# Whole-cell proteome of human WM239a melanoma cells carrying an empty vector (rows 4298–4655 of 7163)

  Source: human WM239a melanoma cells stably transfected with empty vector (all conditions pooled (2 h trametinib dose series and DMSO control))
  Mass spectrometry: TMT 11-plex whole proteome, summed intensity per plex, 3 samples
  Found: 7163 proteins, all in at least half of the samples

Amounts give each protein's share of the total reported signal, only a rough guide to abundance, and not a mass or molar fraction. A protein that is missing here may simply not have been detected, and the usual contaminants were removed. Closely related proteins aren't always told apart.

| rank | gene | share (ppm) |
| --- | --- | --- |
| 4298 | GAMT | 9.1 |
| 4299 | IBA57 | 9.1 |
| 4300 | NUSAP1 | 9.1 |
| 4301 | RRP8 | 9.1 |
| 4302 | PTPN14 | 9.1 |
| 4303 | SCAF1 | 9.1 |
| 4304 | TRIM27 | 9.1 |
| 4305 | INTS7 | 9.1 |
| 4306 | LAMTOR1 | 9.1 |
| 4307 | TAP2 | 9.1 |
| 4308 | CAMSAP2 | 9.1 |
| 4309 | RNF167 | 9 |
| 4310 | ATRN | 9 |
| 4311 | UXT | 9 |
| 4312 | RNF113A | 9 |
| 4313 | SNX18 | 9 |
| 4314 | IL6ST | 9 |
| 4315 | PI4KA | 9 |
| 4316 | PKD2 | 9 |
| 4317 | SPRYD7 | 9 |
| 4318 | PAWR | 9 |
| 4319 | FEM1B | 9 |
| 4320 | RBM33 | 9 |
| 4321 | ABRAXAS2 | 9 |
| 4322 | CCDC137 | 9 |
| 4323 | GNAI1 | 9 |
| 4324 | RLIG1 | 9 |
| 4325 | CDIPT | 9 |
| 4326 | SGCD | 8.9 |
| 4327 | CHAC2 | 8.9 |
| 4328 | PLK1 | 8.9 |
| 4329 | WIPI2 | 8.9 |
| 4330 | DNAJB12 | 8.9 |
| 4331 | MED4 | 8.9 |
| 4332 | PANK2 | 8.9 |
| 4333 | TTC9C | 8.9 |
| 4334 | SYK | 8.9 |
| 4335 | RNF25 | 8.9 |
| 4336 | CAPN5 | 8.9 |
| 4337 | ISG15 | 8.9 |
| 4338 | DPAGT1 | 8.8 |
| 4339 | COX16 | 8.8 |
| 4340 | SMAD2 | 8.8 |
| 4341 | MRPS24 | 8.8 |
| 4342 | PTDSS1 | 8.8 |
| 4343 | TRMT2A | 8.8 |
| 4344 | TRAF2 | 8.8 |
| 4345 | KAT8 | 8.8 |
| 4346 | ANK2 | 8.8 |
| 4347 | MAP3K7 | 8.8 |
| 4348 | MRPL33 | 8.8 |
| 4349 | UBR2 | 8.8 |
| 4350 | SOS1 | 8.8 |
| 4351 | ELF1 | 8.8 |
| 4352 | UBP1 | 8.8 |
| 4353 | TRAF6 | 8.8 |
| 4354 | PLK4 | 8.7 |
| 4355 | ZFYVE1 | 8.7 |
| 4356 | CCNH | 8.7 |
| 4357 | RAB2B | 8.7 |
| 4358 | PRAME | 8.7 |
| 4359 | TAPBP | 8.7 |
| 4360 | DPH5 | 8.7 |
| 4361 | NDUFA11 | 8.7 |
| 4362 | VPS39 | 8.7 |
| 4363 | CAVIN3 | 8.7 |
| 4364 | MYLK | 8.7 |
| 4365 | MIOS | 8.7 |
| 4366 | RNF123 | 8.6 |
| 4367 | HPF1 | 8.6 |
| 4368 | PMS2 | 8.6 |
| 4369 | RABAC1 | 8.6 |
| 4370 | ADD3 | 8.6 |
| 4371 | SMC6 | 8.6 |
| 4372 | PCK2 | 8.6 |
| 4373 | MRM1 | 8.6 |
| 4374 | TRAPPC6B | 8.6 |
| 4375 | ECE1 | 8.6 |
| 4376 | RELL1 | 8.6 |
| 4377 | MRPL42 | 8.6 |
| 4378 | FADD | 8.6 |
| 4379 | CCDC9 | 8.6 |
| 4380 | PPP1R12C | 8.6 |
| 4381 | RFK | 8.6 |
| 4382 | PDXP | 8.6 |
| 4383 | TCEAL3/TCEAL6/TCEAL5 | 8.6 |
| 4384 | IGF1R | 8.6 |
| 4385 | TMEM230 | 8.5 |
| 4386 | PIGG | 8.5 |
| 4387 | FAM118B | 8.5 |
| 4388 | TTC27 | 8.5 |
| 4389 | DDX51 | 8.5 |
| 4390 | RTKN | 8.5 |
| 4391 | CCDC59 | 8.5 |
| 4392 | SMPD1 | 8.5 |
| 4393 | SMTN | 8.5 |
| 4394 | GTF2A1 | 8.5 |
| 4395 | SLU7 | 8.5 |
| 4396 | SAP30 | 8.5 |
| 4397 | MAPKAPK3 | 8.5 |
| 4398 | NELFE | 8.5 |
| 4399 | MED14 | 8.5 |
| 4400 | TRAPPC11 | 8.5 |
| 4401 | SPOUT1 | 8.5 |
| 4402 | NOL9 | 8.4 |
| 4403 | NDRG2 | 8.4 |
| 4404 | FITM2 | 8.4 |
| 4405 | PIN4 | 8.4 |
| 4406 | CYBRD1 | 8.4 |
| 4407 | NSD2 | 8.4 |
| 4408 | ANKRD50 | 8.4 |
| 4409 | MNAT1 | 8.4 |
| 4410 | KCTD15 | 8.4 |
| 4411 | DGUOK | 8.4 |
| 4412 | CDYL | 8.4 |
| 4413 | POLR1F | 8.4 |
| 4414 | MFSD1 | 8.3 |
| 4415 | GFM2 | 8.3 |
| 4416 | YIF1B | 8.3 |
| 4417 | FIBP | 8.2 |
| 4418 | SSH1 | 8.2 |
| 4419 | CBLB | 8.2 |
| 4420 | AHR | 8.2 |
| 4421 | VPS41 | 8.2 |
| 4422 | FNIP1 | 8.2 |
| 4423 | ANKIB1 | 8.2 |
| 4424 | NCAPD3 | 8.2 |
| 4425 | NDFIP1 | 8.2 |
| 4426 | FXN | 8.2 |
| 4427 | DDAH1 | 8.2 |
| 4428 | EHMT2 | 8.2 |
| 4429 | CD55 | 8.2 |
| 4430 | TIMP1 | 8.2 |
| 4431 | INTS2 | 8.2 |
| 4432 | TRAPPC5 | 8.1 |
| 4433 | ARL6IP4 | 8.1 |
| 4434 | RPP38 | 8.1 |
| 4435 | ISOC2 | 8.1 |
| 4436 | MALSU1 | 8.1 |
| 4437 | CDK17 | 8.1 |
| 4438 | TM7SF3 | 8.1 |
| 4439 | INTS9 | 8.1 |
| 4440 | TSPAN4 | 8.1 |
| 4441 | USP13 | 8.1 |
| 4442 | NDUFC1 | 8.1 |
| 4443 | CRYL1 | 8.1 |
| 4444 | BPHL | 8 |
| 4445 | FRMD5 | 8 |
| 4446 | USP11 | 8 |
| 4447 | WRN | 8 |
| 4448 | NCOR1 | 8 |
| 4449 | MAP3K2 | 8 |
| 4450 | AFG2B | 8 |
| 4451 | INTS11 | 8 |
| 4452 | SUPV3L1 | 8 |
| 4453 | MSRB2 | 8 |
| 4454 | SECISBP2L | 8 |
| 4455 | PIH1D1 | 8 |
| 4456 | NSRP1 | 7.9 |
| 4457 | SMYD5 | 7.9 |
| 4458 | POLA2 | 7.9 |
| 4459 | ACTR8 | 7.9 |
| 4460 | BRAP | 7.9 |
| 4461 | RNF13 | 7.9 |
| 4462 | TTC5 | 7.9 |
| 4463 | CNOT2 | 7.9 |
| 4464 | AFAP1L2 | 7.9 |
| 4465 | MTHFSD | 7.9 |
| 4466 | AGAP1 | 7.9 |
| 4467 | SLC5A6 | 7.8 |
| 4468 | HIRIP3 | 7.8 |
| 4469 | USP32 | 7.8 |
| 4470 | PCBP4 | 7.8 |
| 4471 | CLCN3 | 7.8 |
| 4472 | NHLRC3 | 7.8 |
| 4473 | TPRKB | 7.8 |
| 4474 | PSEN1 | 7.8 |
| 4475 | CHST14 | 7.8 |
| 4476 | CDKN2C | 7.8 |
| 4477 | SLC24A5 | 7.8 |
| 4478 | UBAP1 | 7.8 |
| 4479 | AEBP1 | 7.8 |
| 4480 | ZFYVE19 | 7.8 |
| 4481 | OSTM1 | 7.8 |
| 4482 | ZNF318 | 7.8 |
| 4483 | CERS6 | 7.8 |
| 4484 | PDCD2 | 7.8 |
| 4485 | SMIM20 | 7.8 |
| 4486 | LYN | 7.7 |
| 4487 | SPNS1 | 7.7 |
| 4488 | SRGAP1 | 7.7 |
| 4489 | SEC61G | 7.7 |
| 4490 | URI1 | 7.7 |
| 4491 | USP36 | 7.7 |
| 4492 | PCBD1 | 7.7 |
| 4493 | PRIM2 | 7.7 |
| 4494 | CRACR2A | 7.7 |
| 4495 | AP1S1 | 7.7 |
| 4496 | VTI1A | 7.7 |
| 4497 | LYSMD2 | 7.6 |
| 4498 | ISCA1 | 7.6 |
| 4499 | RFWD3 | 7.6 |
| 4500 | TMA16 | 7.6 |
| 4501 | NCBP2 | 7.6 |
| 4502 | ERG28 | 7.6 |
| 4503 | ISCA2 | 7.6 |
| 4504 | FAS | 7.6 |
| 4505 | VAMP2 | 7.6 |
| 4506 | TBC1D17 | 7.6 |
| 4507 | NEURL4 | 7.5 |
| 4508 | CASP6 | 7.5 |
| 4509 | CRBN | 7.5 |
| 4510 | RALGAPB | 7.5 |
| 4511 | MON1B | 7.5 |
| 4512 | TSSC4 | 7.5 |
| 4513 | FKBP5 | 7.5 |
| 4514 | SGPL1 | 7.5 |
| 4515 | METTL14 | 7.5 |
| 4516 | SP1 | 7.5 |
| 4517 | SUOX | 7.5 |
| 4518 | TAOK2 | 7.5 |
| 4519 | PTP4A2 | 7.5 |
| 4520 | PIK3CB | 7.5 |
| 4521 | JMJD4 | 7.5 |
| 4522 | ERICH1 | 7.5 |
| 4523 | SSNA1 | 7.5 |
| 4524 | GPC1 | 7.4 |
| 4525 | PLEKHF2 | 7.4 |
| 4526 | ANO6 | 7.4 |
| 4527 | THOC7 | 7.4 |
| 4528 | RIPOR1 | 7.4 |
| 4529 | SPRY1 | 7.4 |
| 4530 | MICALL2 | 7.4 |
| 4531 | PPHLN1 | 7.4 |
| 4532 | IMPACT | 7.4 |
| 4533 | ERCC5 | 7.4 |
| 4534 | CEP350 | 7.4 |
| 4535 | LYRM2 | 7.4 |
| 4536 | ADPRH | 7.4 |
| 4537 | TJAP1 | 7.4 |
| 4538 | PTCD1 | 7.4 |
| 4539 | TMEM168 | 7.4 |
| 4540 | C15orf40 | 7.3 |
| 4541 | PM20D2 | 7.3 |
| 4542 | SNRPE | 7.3 |
| 4543 | DENND2B | 7.3 |
| 4544 | ZNF618 | 7.3 |
| 4545 | ZNF428 | 7.3 |
| 4546 | YRDC | 7.3 |
| 4547 | NDUFAF1 | 7.3 |
| 4548 | TMOD2 | 7.3 |
| 4549 | WDR45B | 7.3 |
| 4550 | AP1G2 | 7.3 |
| 4551 | RB1CC1 | 7.3 |
| 4552 | MAPKAP1 | 7.3 |
| 4553 | PARD3 | 7.3 |
| 4554 | LAMB2 | 7.3 |
| 4555 | TAPT1 | 7.2 |
| 4556 | RMND1 | 7.2 |
| 4557 | WDR11 | 7.2 |
| 4558 | SMIM12 | 7.2 |
| 4559 | YEATS4 | 7.2 |
| 4560 | ARK2N | 7.2 |
| 4561 | GJB1 | 7.2 |
| 4562 | ALKBH8 | 7.2 |
| 4563 | SMYD3 | 7.2 |
| 4564 | MAP7D1 | 7.2 |
| 4565 | TNS2 | 7.2 |
| 4566 | RNF181 | 7.2 |
| 4567 | GPR107 | 7.2 |
| 4568 | FNBP4 | 7.2 |
| 4569 | CYGB | 7.2 |
| 4570 | NADSYN1 | 7.2 |
| 4571 | ARSA | 7.2 |
| 4572 | CPNE8 | 7.2 |
| 4573 | TIMM17B | 7.2 |
| 4574 | ALDOC | 7.2 |
| 4575 | EIF1AD | 7.2 |
| 4576 | ARHGEF40 | 7.2 |
| 4577 | USP22 | 7.1 |
| 4578 | PEF1 | 7.1 |
| 4579 | EHD3 | 7.1 |
| 4580 | DMXL1 | 7.1 |
| 4581 | HMGN5 | 7.1 |
| 4582 | KIF16B | 7.1 |
| 4583 | COL14A1 | 7.1 |
| 4584 | INTS12 | 7.1 |
| 4585 | SLC31A1 | 7.1 |
| 4586 | NECTIN3 | 7.1 |
| 4587 | SELENON | 7.1 |
| 4588 | ETV6 | 7.1 |
| 4589 | PLEKHM2 | 7.1 |
| 4590 | OSBPL10 | 7 |
| 4591 | EHMT1 | 7 |
| 4592 | NF2 | 7 |
| 4593 | SNX30 | 7 |
| 4594 | POLE4 | 7 |
| 4595 | CXorf38 | 7 |
| 4596 | SUMF1 | 7 |
| 4597 | TRIM24 | 7 |
| 4598 | VAV2 | 7 |
| 4599 | PEX11B | 7 |
| 4600 | CSTF2T | 7 |
| 4601 | NDUFAF5 | 7 |
| 4602 | DYRK1A | 7 |
| 4603 | WBP4 | 7 |
| 4604 | DAPK1 | 7 |
| 4605 | KATNAL1 | 7 |
| 4606 | DDA1 | 7 |
| 4607 | ST6GAL1 | 6.9 |
| 4608 | CMC2 | 6.9 |
| 4609 | MED6 | 6.9 |
| 4610 | CHUK | 6.9 |
| 4611 | DERPC | 6.9 |
| 4612 | SEPHS2 | 6.9 |
| 4613 | LRP2 | 6.9 |
| 4614 | RETREG2 | 6.9 |
| 4615 | UBE2B | 6.9 |
| 4616 | INIP | 6.9 |
| 4617 | ARHGAP42 | 6.9 |
| 4618 | DAXX | 6.9 |
| 4619 | ARL6 | 6.8 |
| 4620 | ZNF281 | 6.8 |
| 4621 | ALG9 | 6.8 |
| 4622 | C3orf38 | 6.8 |
| 4623 | G6PC3 | 6.8 |
| 4624 | SERINC1 | 6.8 |
| 4625 | PRR12 | 6.8 |
| 4626 | OBSL1 | 6.8 |
| 4627 | CENPH | 6.8 |
| 4628 | ZNF384 | 6.8 |
| 4629 | NSMCE3 | 6.8 |
| 4630 | OTUD4 | 6.8 |
| 4631 | SLC30A7 | 6.8 |
| 4632 | SIRT2 | 6.8 |
| 4633 | NOP10 | 6.8 |
| 4634 | KDM2A | 6.8 |
| 4635 | YJU2 | 6.8 |
| 4636 | ALDH1A2/ALDH2 | 6.8 |
| 4637 | BRD8 | 6.8 |
| 4638 | CIB1 | 6.7 |
| 4639 | FAM20B | 6.7 |
| 4640 | SLC23A2 | 6.7 |
| 4641 | MAP2K6 | 6.7 |
| 4642 | METTL5 | 6.7 |
| 4643 | SENP6 | 6.7 |
| 4644 | FAM177A1 | 6.7 |
| 4645 | LEF1 | 6.7 |
| 4646 | COA4 | 6.7 |
| 4647 | CAMSAP1 | 6.7 |
| 4648 | TAX1BP3 | 6.7 |
| 4649 | PHLDA1 | 6.7 |
| 4650 | MCAT | 6.7 |
| 4651 | SETD7 | 6.7 |
| 4652 | DCTD | 6.7 |
| 4653 | RND3 | 6.7 |
| 4654 | EIF2AK3 | 6.6 |
| 4655 | C18orf32 | 6.6 |